## Polar metabolites in adult Drosophila melanogaster heads (HILIC negative mode)

Heads of adult control flies were homogenised in water and analysed by HILIC LC-MS in negative ion mode, which captures organic acids, nucleotides, sugars and other polar metabolites. The flies serve as the reference genotype in a Parkinson's disease model built on neuronal human alpha-synuclein and glial gene knockdown.

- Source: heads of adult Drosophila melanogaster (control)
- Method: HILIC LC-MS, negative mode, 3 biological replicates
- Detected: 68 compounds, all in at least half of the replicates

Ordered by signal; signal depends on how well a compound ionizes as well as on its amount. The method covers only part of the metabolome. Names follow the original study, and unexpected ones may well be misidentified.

- Uric acid
- Xanthurenic acid
- Malic acid
- Citric acid or Isocitric acid
- Succinic acid
- Glutamic acid
- Xanthine
- AMP
- 2-Hydroxyglutaric acid
- Glycerol 3-phosphate
- Pantothenic acid
- Inosine
- Sucrose or Lactose or Trehalose
- Guanosine
- Uracil
- Erythronic acid or Threonic acid
- Uridine
- N-Acetylglutamic acid
- myo-Inositol
- Adonitol or Arabitol
- Lactic acid
- Aspartic acid
- Hexose phosphate
- Sorbitol
- GMP
- Hexose
- Hypoxanthine
- Adenine
- 2-Oxoglutaric acid
- Pseudouridine
- IMP
- Glucuronic acid
- Glutathione
- Glucosan or 3-Hydroxy-3-methylglutaric acid
- 3-Methyl-2-oxovaleric acid or 4-Methyl-2-oxovaleric acid
- Adenylosuccinic acid
- Glyceric acid
- Oxalic acid
- UMP
- Malondialdehyde
- 3-Phosphoglyceric acid
- 3-Methyladipic acid or Pimelic acid
- ADP
- Adipic acid or Methylglutaric acid
- Thymine
- Hydroxykynurenine
- Pentose phosphate
- Suberic acid
- Indolelactic acid
- Nicotinic acid
- Orotic acid
- Glutathione disulfide
- 1-Methylxanthine
- Succinyladenosine
- Sebacic acid
- Malonic acid
- Cystathionine
- Hexose bisphosphate
- Cytidine
- 2-Hydroxybutyric acid or 3-Hydroxybutyric acid
- CMP
- NAD+
- Homovanillic acid
- Aminoadipic acid
- ATP
- GDP
- 4-Pyridoxic acid: found in 2 of 3
- 6-Phosphogluconic acid: found in 2 of 3

Uric acid leads the list, as expected for an insect, which stores and excretes nitrogen as urate. Xanthurenic acid and 3-hydroxykynurenine come from the kynurenine pathway, which in flies also supplies the ommochrome eye pigments. Citric-acid-cycle intermediates such as malate, citrate and succinate are also prominent.